# PFDN4 (Prefoldin subunit 4), Chlorocebus sabaeus [A0A0D9RS33]

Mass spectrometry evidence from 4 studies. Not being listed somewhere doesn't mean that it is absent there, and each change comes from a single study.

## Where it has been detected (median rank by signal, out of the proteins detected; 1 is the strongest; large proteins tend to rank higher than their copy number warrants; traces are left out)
COS-7 cells; no. 2800 of 7900 (1 study)
Vero E6 cells; no. 3000 of 6100 (1 study)
Vero E6 cells (Chlorocebus sabaeus with Severe acute respiratory syndrome coronavirus 2); no. 2800 of 4400 (3 studies, 870 to 2900)